Bordetella pertussis BP0117, Uncharacterized protein

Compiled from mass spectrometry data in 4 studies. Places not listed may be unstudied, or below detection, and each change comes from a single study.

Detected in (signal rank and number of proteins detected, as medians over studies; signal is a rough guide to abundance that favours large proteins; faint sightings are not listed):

  cultured cells [rank 880 of 1500 (3 studies, 420 to 890)]

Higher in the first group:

  iron-depleted vs iron-replete medium, wild type, in Bordetella pertussis Tohama I cultured in Steiner-Scholte medium: 1.7x (n=4)

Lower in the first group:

  hfq deletion vs wild type, both in iron-depleted medium, in Bordetella pertussis Tohama I cultured in Steiner-Scholte medium: 2.1x (n=4)